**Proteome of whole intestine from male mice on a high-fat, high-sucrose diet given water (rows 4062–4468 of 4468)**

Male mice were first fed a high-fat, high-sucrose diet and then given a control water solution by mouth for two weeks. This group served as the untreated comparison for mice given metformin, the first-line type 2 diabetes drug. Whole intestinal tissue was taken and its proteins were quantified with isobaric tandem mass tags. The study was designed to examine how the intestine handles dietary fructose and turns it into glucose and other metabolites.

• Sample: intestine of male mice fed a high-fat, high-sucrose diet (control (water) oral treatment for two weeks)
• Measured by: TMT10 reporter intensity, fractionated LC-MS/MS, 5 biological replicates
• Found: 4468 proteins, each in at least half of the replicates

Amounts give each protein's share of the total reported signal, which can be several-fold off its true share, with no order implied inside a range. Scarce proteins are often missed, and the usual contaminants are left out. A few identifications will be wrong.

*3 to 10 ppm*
Gene name,Protein
2010106E10Rik,RIKEN cDNA 2010106E10 gene
5031439G07Rik,RIKEN cDNA 5031439G07 gene
9530053A07Rik,RIKEN cDNA 9530053A07 gene
Abraxas2,BRISC complex subunit Abraxas 2
Acsl3,Fatty acid CoA ligase Acsl3
Agmat,"Guanidino acid hydrolase, mitochondrial"
Agt,Angiotensinogen
Akt1,Non-specific serine/threonine protein kinase
Aldh1a7,"Aldehyde dehydrogenase, cytosolic 1"
Alg5,Dolichyl-phosphate beta-glucosyltransferase
Amfr,E3 ubiquitin-protein ligase AMFR
Ankrd13a,Ankyrin repeat domain-containing protein 13A
Aplf,Aprataxin and PNK-like factor
Apobr,Apolipoprotein B receptor
App,Amyloid-beta A4 protein
Arhgap12,Rho GTPase-activating protein 12
Arhgap45,Rho GTPase-activating protein 45
Armc8,Armadillo repeat-containing protein 8
Asap2,"Arf-GAP with SH3 domain, ANK repeat and PH domain-containing protein 2"
Atxn3,Ataxin-3
Atxn7l3b,Ataxin-7-like protein 3B
Avl9,Late secretory pathway protein AVL9 homolog
Bach1,Transcription regulator protein BACH1
Bckdha,2-oxoisovalerate dehydrogenase subunit alpha
Bcl2l15,Bcl-2-like protein 15
Bcs1l,Mitochondrial chaperone BCS1
Bin3,Bridging integrator 3
Bmp2k,BMP-2-inducible protein kinase
Bnip5,Protein BNIP5
C2cd5,C2 domain-containing protein 5
Card19,Caspase recruitment domain-containing protein 19
Ccdc50,Coiled-coil domain-containing protein 50
Ccdc6,Coiled-coil domain-containing protein 6
Cd200,OX-2 membrane glycoprotein
Cdc123,Translation initiation factor eIF2 assembly protein
Cdk13,Cyclin-dependent kinase 13
Cdk6,Cyclin-dependent kinase 6
Cep135,Centrosomal protein of 135 kDa
Cfap20,Cilia- and flagella-associated protein 20
Clasp2,CLIP-associating protein 2
Cnot10,CCR4-NOT transcription complex subunit 10
Cnst,Consortin
Cops8,COP9 signalosome complex subunit 8
Coq4,"Ubiquinone biosynthesis protein COQ4 homolog, mitochondrial"
Crmp1,Crmp1 protein
Crocc,Rootletin
Csnk1g3,Casein kinase I isoform gamma-3
Csnk2a2,Casein kinase II subunit alpha'
Csnk2b,Casein kinase II subunit beta
Ctdspl2,CTD small phosphatase-like protein 2
Ctps2,CTP synthase 2
Dab2,Disabled homolog 2
Dad1,Dolichyl-diphosphooligosaccharide--protein glycosyltransferase subunit DAD1
Dapk3,Death-associated protein kinase 3
Dapp1,Dual adapter for phosphotyrosine and 3-phosphotyrosine and 3-phosphoinositide
Dcaf7,DDB1- and CUL4-associated factor 7
Dcun1d1,DCN1-like protein
Ddx20,Probable ATP-dependent RNA helicase DDX20
Derl1,Derlin-1
Derpc,Decreased expression in renal and prostate cancer protein
Dgka,Diacylglycerol kinase alpha
Dgkz,Diacylglycerol kinase
Dhcr24,Delta(24)-sterol reductase
Dhx32,Putative pre-mRNA-splicing factor ATP-dependent RNA helicase DHX32
Dlgap4,Disks large-associated protein 4
Dnaaf5,Dynein axonemal assembly factor 5
Dnajc17,DnaJ homolog subfamily C member 17
Dnm1,Dynamin-1
Dnttip2,Deoxynucleotidyltransferase terminal-interacting protein 2
Dpf2,Zinc finger protein ubi-d4
Dst,Dystonin
Dusp3,Dual specificity protein phosphatase
Dysf,Dysferlin
Eef1e1,Eukaryotic translation elongation factor 1 epsilon-1
Ehmt2,Histone-lysine N-methyltransferase EHMT2
Enpp1,Ectonucleotide pyrophosphatase/phosphodiesterase family member 1
Epb41l4b,Band 4.1-like protein 4B
Epb41l5,Band 4.1-like protein 5
Ephb2,Ephrin type-B receptor 2
Eps15,Epidermal growth factor receptor substrate 15
Eral1,"GTPase Era, mitochondrial"
Erbb2,Receptor tyrosine-protein kinase erbB-2
Ergic3,Endoplasmic reticulum-Golgi intermediate compartment protein 3
Exosc1,Exosome complex component CSL4
Fabp3,"Fatty acid-binding protein, heart"
Fam104a,"Family with sequence similarity 104, member A"
Fam241a,Uncharacterized protein FAM241A
Fam91a1,Protein FAM91A1
Fastkd2,"FAST kinase domain-containing protein 2, mitochondrial"
Fbxo22,F-box only protein 22
Fer1l6,Fer-1-like 6 (C. elegans)
Fermt1,Fermitin family homolog 1
Fgl2,Fibroleukin
Flot1,Flotillin
Get4,Golgi to ER traffic protein 4 homolog
Gfer,Sulfhydryl oxidase
Gimd1,GTPase IMAP family member GIMD1
Gmeb2,Glucocorticoid modulatory element-binding protein 2
Gmip,GEM-interacting protein
Gna12,Guanine nucleotide-binding protein subunit alpha-12
Gnl3,Guanine nucleotide-binding protein-like 3
Gpat3,Glycerol-3-phosphate acyltransferase 3
Grwd1,Glutamate-rich WD repeat-containing protein 1
Gsdme,Gasdermin-E
Gstm7,Glutathione S-transferase Mu 7
Guf1,"Translation factor Guf1, mitochondrial"
Habp4,Intracellular hyaluronan-binding protein 4
Hbb-b1,Hemoglobin subunit beta-1
Heatr1,HEAT repeat-containing protein 1
Hp,Haptoglobin
Hsbp1,Heat shock factor-binding protein 1
Igkv12-44,Immunoglobulin kappa variable 12-44
Iglc1,Immunoglobulin lambda constant 1
Inpp5j,"Phosphatidylinositol 4,5-bisphosphate 5-phosphatase A"
Iqsec1,IQ motif and SEC7 domain-containing protein 1
Irf2bpl,Probable E3 ubiquitin-protein ligase IRF2BPL
Irs2,Insulin receptor substrate 2
Itga7,Integrin alpha-7
Kalrn,Non-specific serine/threonine protein kinase
Kif16b,Kinesin-like protein KIF16B
Larp1b,"La ribonucleoprotein domain family, member 1B"
Larp7,La-related protein 7
Lclat1,Lysocardiolipin acyltransferase 1
Lims2,LIM and senescent cell antigen-like-containing domain protein 2
Lrch1,Leucine-rich repeat and calponin homology domain-containing protein 1
Lrrc19,Leucine-rich repeat-containing protein 19
Lsm2,U6 snRNA-associated Sm-like protein LSm2
Lsr,Lipolysis-stimulated lipoprotein receptor
Max,Protein max
Mdn1,Midasin
Mecp2,Methyl-CpG-binding protein 2
Med1,Mediator of RNA polymerase II transcription subunit 1
Med16,Mediator of RNA polymerase II transcription subunit 16
Med25,Mediator complex subunit 25
Met,Hepatocyte growth factor receptor
Mettl9,Methyltransferase-like protein 9
Mindy2,Ubiquitin carboxyl-terminal hydrolase MINDY-2
Mpc1,Mitochondrial pyruvate carrier
Mrpl18,Large ribosomal subunit protein uL18m
Mrpl30,Large ribosomal subunit protein uL30m
Mrpl38,Large ribosomal subunit protein mL38
Mrps34,Small ribosomal subunit protein mS34
Mta3,Metastasis-associated protein MTA3
Mtif3,"Translation initiation factor IF-3, mitochondrial"
Mtmr3,Phosphatidylinositol-3-phosphate phosphatase
Mtor,Serine/threonine-protein kinase mTOR
Myh1,Myosin-1
Myh7,Myosin-7
Naa30,N-alpha-acetyltransferase 30
Naga,Alpha-N-acetylgalactosaminidase
Naglu,Alpha-N-acetylglucosaminidase
Nbeal1,Neurobeachin-like 1
Nbn,Nibrin
Ncoa3,Nuclear receptor coactivator
Ncoa4,Nuclear receptor coactivator 4
Ndrg3,Protein NDRG3
Nelfcd,Negative elongation factor D
Nelfe,Negative elongation factor E
Nfrkb,Nuclear factor related to kappa-B-binding protein
Ngef,Ephexin-1
Nherf4,Na(+)/H(+) exchange regulatory cofactor NHE-RF4
Nhp2,H/ACA ribonucleoprotein complex subunit 2
Nifk,MKI67 FHA domain-interacting nucleolar phosphoprotein
Nin,Ninein
Noa1,Nitric oxide-associated protein 1
Nop9,Nucleolar protein 9
Nsrp1,Nuclear speckle splicing regulatory protein 1
Nsun4,5-cytosine rRNA methyltransferase NSUN4
Nudt14,Uridine diphosphate glucose pyrophosphatase NUDT14
Nup35,Nucleoporin NUP35
Nvl,Nuclear valosin-containing protein-like
Obscn,Non-specific serine/threonine protein kinase
Osbpl2,Oxysterol-binding protein-related protein 2
P3h1,Prolyl 3-hydroxylase 1
Parp10,Protein mono-ADP-ribosyltransferase PARP10
Pdcd11,Protein RRP5 homolog
Pdf,"Peptide deformylase, mitochondrial"
Pdia5,Protein disulfide-isomerase A5
Pex26,Peroxisome assembly protein 26
Pex3,Peroxisomal assembly protein PEX3
Pgghg,Protein-glucosylgalactosylhydroxylysine glucosidase
Pi4ka,Phosphatidylinositol 4-kinase alpha
Pja1,E3 ubiquitin-protein ligase Praja-1
Pla2g1b,Phospholipase A2
Pnliprp2,Pancreatic lipase-related protein 2
Pnpla6,Patatin-like phospholipase domain-containing protein 6
Pop1,"Processing of precursor 1, ribonuclease P/MRP family, (S. cerevisiae)"
Ppil4,Peptidyl-prolyl cis-trans isomerase-like 4
Prkcz,Protein kinase C zeta type
Prnp,Major prion protein
Prp4k,Serine/threonine-protein kinase PRP4 homolog
Prr15,Proline-rich protein 15
Psmf1,Proteasome inhibitor PI31 subunit
Pvr,Poliovirus receptor
Pwp1,Periodic tryptophan protein 1 homolog
Pygo2,Pygopus 2
Q91Z58,Uncharacterized protein C6orf132 homolog
Rab17,Ras-related protein Rab-17
Rab25,Ras-related protein Rab-25
Rabep1,Rab GTPase-binding effector protein 1
Ralbp1,RalA-binding protein 1
Ralgapa2,Ral GTPase-activating protein subunit alpha-2
Rasa4,Ras GTPase-activating protein 4
Rbbp6,E3 ubiquitin-protein ligase RBBP6
Rbmx2,"RNA-binding motif protein, X-linked 2"
Rgs3,Regulator of G-protein signaling 3
Rnase4,Ribonuclease 4
Rsrc2,Arginine/serine-rich coiled-coil protein 2
Rwdd4,RWD domain-containing protein 4
Sbno1,Protein strawberry notch homolog 1
Scaf4,SR-related and CTD-associated factor 4
Sdhaf1,"Succinate dehydrogenase assembly factor 1, mitochondrial"
Selenop,Selenoprotein P
Sfxn3,Sideroflexin-3
Sh3d19,SH3 domain-containing protein 19
Sipa1,Signal-induced proliferation-associated protein 1
Slc18b1,MFS-type transporter SLC18B1
Slc25a33,Solute carrier family 25 member 33
Slc7a7,Y+L amino acid transporter 1
Slc7a9,"b(0,+)-type amino acid transporter 1"
Smarcb1,SWI/SNF-related matrix-associated actin-dependent regulator of chromatin subfamily B member 1
Smg1,Serine/threonine-protein kinase SMG1
Smyd5,Protein-lysine N-trimethyltransferase SMYD5
Snrnp40,U5 small nuclear ribonucleoprotein 40 kDa protein
Sorbs3,Vinexin
Spag7,Sperm-associated antigen 7
Spast,Spastin
Strn3,Striatin-3
Styk1,Tyrosine-protein kinase STYK1
Sugp1,SURP and G-patch domain-containing protein 1
Sumf1,Formylglycine-generating enzyme
Surf4,Surfeit locus protein 4
Syngr2,Synaptogyrin-2
Tac1,Protachykinin-1
Tbc1d10a,TBC1 domain family member 10A
Tbc1d15,TBC1 domain family member 15
Ten1,CST complex subunit TEN1
Tex10,Testis-expressed protein 10
Thbs1,Thrombospondin-1
Thg1l,tRNA(His) guanylyltransferase
Thoc6,THO complex subunit 6 homolog
Thyn1,Thymocyte nuclear protein 1
Tmem135,Transmembrane protein 135
Tmprss15,Enteropeptidase
Tns2,Tensin-2
Tor1a,Torsin-1A
Traf3ip2,E3 ubiquitin ligase TRAF3IP2
Trappc12,Trafficking protein particle complex subunit 12
Trmt112,Multifunctional methyltransferase subunit TRM112-like protein
Trp53rkb,Non-specific serine/threonine protein kinase
Trrap,Transformation/transcription domain-associated protein
Tubb3,Tubulin beta-3 chain
Txlng,Gamma-taxilin
Tyms,Thymidylate synthase
Tyw1,S-adenosyl-L-methionine-dependent tRNA 4-demethylwyosine synthase TYW1
Uckl1,Uridine-cytidine kinase-like 1
Vps26c,Vacuolar protein sorting-associated protein 26C
Vps33a,Vacuolar protein sorting-associated protein 33A
Vps41,Vacuolar protein sorting-associated protein 41 homolog
Vrk3,Inactive serine/threonine-protein kinase VRK3
Wdr46,WD repeat-containing protein 46
Wdr48,WD repeat-containing protein 48
Wipf3,WAS/WASL-interacting protein family member 3
Xpo5,Exportin-5
Ylpm1,YLP motif-containing protein 1
Zcchc8,Zinc finger CCHC domain-containing protein 8
Zfp326,Zinc finger protein 326
Zfpl1,Zinc finger protein-like 1
Zftraf1,Zinc finger TRAF-type-containing protein 1
Znf787,Zinc finger protein 787
Znf830,Zinc finger protein 830
Znrd2,Protein ZNRD2

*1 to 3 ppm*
Gene,Description
4833439L19Rik,Putative monooxygenase p33MONOX
Aftph,Aftiphilin
Agpat5,1-acyl-sn-glycerol-3-phosphate acyltransferase epsilon
Alg11,"GDP-Man:Man(3)GlcNAc(2)-PP-Dol alpha-1,2-mannosyltransferase"
Ap4m1,AP-4 complex subunit mu-1
Apol9a,Apol9a protein
Arhgef11,Rho guanine nucleotide exchange factor (GEF) 11
Atg4b,Cysteine protease
Baz1b,Tyrosine-protein kinase BAZ1B
Bcl2l1,Apoptosis regulator Bcl-X
Bid,BH3-interacting domain death agonist
Cbl,E3 ubiquitin-protein ligase CBL
Ccdc134,Coiled-coil domain-containing protein 134
Ccnl1,Cyclin-L1
Cetn4,Centrin-4
Col4a1,Collagen alpha-1(IV) chain
Cops7b,COP9 signalosome complex subunit 7b
Coq5,"2-methoxy-6-polyprenyl-1,4-benzoquinol methylase, mitochondrial"
Cox11,"Cytochrome c oxidase assembly protein COX11, mitochondrial"
Cox7a1,"Cytochrome c oxidase subunit 7A1, mitochondrial"
Ctso,Cathepsin O
Ctu1,Cytoplasmic tRNA 2-thiolation protein 1
Cxxc1,CXXC-type zinc finger protein 1
Dab2ip,Disabled homolog 2-interacting protein
Ddx18,ATP-dependent RNA helicase DDX18
Dguok,"Deoxyguanosine kinase, mitochondrial"
Dhx36,ATP-dependent DNA/RNA helicase DHX36
Diaph2,Protein diaphanous homolog 2
Dnajc5,DnaJ homolog subfamily C member 5
Dock6,Dedicator of cytokinesis protein 6
Dtna,Dystrobrevin
Ep300,Histone acetyltransferase p300
Ephb4,Receptor protein-tyrosine kinase
Fam76b,Protein FAM76B
Frk,Tyrosine-protein kinase FRK
Gatb,"Glutamyl-tRNA(Gln) amidotransferase subunit B, mitochondrial"
Gcnt3,"Beta-1,3-galactosyl-O-glycosyl-glycoprotein beta-1,6-N-acetylglucosaminyltransferase 3"
Gdpd2,Glycerophosphoinositol inositolphosphodiesterase GDPD2
Gm49368,"Predicted gene, 49368"
Gnao1,Guanine nucleotide-binding protein G(o) subunit alpha
Guca2a,Guanylin
Ido1,"Indoleamine 2,3-dioxygenase 1"
Igsf8,Immunoglobulin superfamily member 8
Inhca,Inhibitor of carbonic anhydrase
Irf2bp1,Interferon regulatory factor 2-binding protein 1
Jakmip1,Janus kinase and microtubule-interacting protein 1
Lancl2,LanC-like protein 2
Mrpl2,"39S ribosomal protein L2, mitochondrial"
Mrpl57,Large ribosomal subunit protein mL63
Nedd4l,E3 ubiquitin-protein ligase
Nhsl1,NHS-like protein 1
Nol4l,Nucleolar protein 4-like
Nol8,Nucleolar protein 8
Osbpl10,Oxysterol-binding protein-related protein 10
Parp12,Protein mono-ADP-ribosyltransferase PARP12
Pheta1,Sesquipedalian-1
Pi4k2b,Phosphatidylinositol 4-kinase type 2-beta
Pigs,GPI-anchor transamidase component PIGS
Pkp4,Plakophilin-4
Plcg1,"1-phosphatidylinositol 4,5-bisphosphate phosphodiesterase gamma-1"
Pola1,DNA polymerase alpha catalytic subunit
Ppp1r8,Nuclear inhibitor of protein phosphatase 1
Prag1,Inactive tyrosine-protein kinase PRAG1
Prcc,Papillary Renal Cell carcinoma (Translocation-associated)
Q8K039,Uncharacterized protein KIAA1143 homolog
Q9D7E4,UPF0449 protein C19orf25 homolog
Qki,KH domain-containing RNA-binding protein QKI
Rbp1,Retinol-binding protein 1
Rhod,Rho-related GTP-binding protein RhoD
Riox2,Bifunctional lysine-specific demethylase and histidyl-hydroxylase
Rnaset2b,Ribonuclease T2-B
Rnf6,E3 ubiquitin-protein ligase RNF6
Rpap3,RNA polymerase II-associated protein 3
Rrp1,Ribosomal RNA processing protein 1 homolog A
Rrp1b,Ribosomal RNA processing protein 1 homolog B
Rtf2,Replication termination factor 2
S100a4,Protein S100-A4
Scaf8,SR-related and CTD-associated factor 8
Scyl3,Protein-associating with the carboxyl-terminal domain of ezrin
Selenoo,"Protein adenylyltransferase SelO, mitochondrial"
Selenot,Thioredoxin reductase-like selenoprotein T
Selenow,Selenoprotein W
Sh3kbp1,SH3 domain-containing kinase-binding protein 1
Shc1,SHC-transforming protein 1
Shoc2,Leucine-rich repeat protein SHOC-2
Slc12a6,Solute carrier family 12 member 6
Slc16a7,Monocarboxylate transporter 2
Slc35a2,UDP-galactose translocator
Slc37a4,"Solute carrier family 37 (glucose-6-phosphate transporter), member 4"
Spats2,Spermatogenesis-associated serine-rich protein 2
Spout1,28S rRNA (uridine-N(3))-methyltransferase
Srm,Spermidine synthase
Sytl2,Synaptotagmin-like protein 2
Tango2,Transport and Golgi organization 2 homolog
Tbc1d9b,TBC1 domain family member 9B
Tecpr1,Tectonin beta-propeller repeat-containing protein 1
Tgtp2,T-cell-specific guanine nucleotide triphosphate-binding protein 2
Tmem236,Transmembrane protein 236
Tnni2,"Troponin I, fast skeletal muscle"
Tomm22,Mitochondrial import receptor subunit TOM22 homolog
Trabd,TraB domain-containing protein
Trip13,Pachytene checkpoint protein 2 homolog
Trmt10c,tRNA methyltransferase 10 homolog C
Trmt6,tRNA (adenine(58)-N(1))-methyltransferase non-catalytic subunit TRM6
Trp53bp1,Transformation-related protein 53-binding protein 1
Ttn,Titin
Txndc15,Thioredoxin domain-containing protein 15
Uck2,Uridine/cytidine kinase
Usp40,Ubiquitin carboxyl-terminal hydrolase 40
Usp48,Ubiquitinyl hydrolase 1
Vps28,Vacuolar protein sorting-associated protein 28 homolog
Wdr36,WD repeat domain 36
Wnk2,Non-specific serine/threonine protein kinase
Yap1,Transcriptional coactivator YAP1
Zdhhc13,Palmitoyltransferase ZDHHC13
Zfp36l2,mRNA decay activator protein ZFP36L2
Zhx2,Zinc fingers and homeoboxes protein 2
Zng1,Zinc-regulated GTPase metalloprotein activator 1

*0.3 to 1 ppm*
Gene name,Protein
Ascc2,Activating signal cointegrator 1 complex subunit 2
Ciao3,Cytosolic iron-sulfur assembly component 3
COA4,"Cytochrome c oxidase assembly factor 4 homolog, mitochondrial"
Ctdp1,RNA polymerase II subunit A C-terminal domain phosphatase
Evpl,Envoplakin
Hax1,HCLS1-associated protein X-1
Med15,Mediator of RNA polymerase II transcription subunit 15
Mlxip,MLX-interacting protein
Nes,Nestin
Pakap,Paralemmin A kinase anchor protein
Prpf38b,Pre-mRNA-splicing factor 38B
Pts,6-pyruvoyl tetrahydrobiopterin synthase
Rusf1,RUS family member 1
Sdhd,"Succinate dehydrogenase [ubiquinone] cytochrome b small subunit, mitochondrial"
Wdr44,WD repeat-containing protein 44
Xpo4,Exportin-4
Yju2,Splicing factor YJU2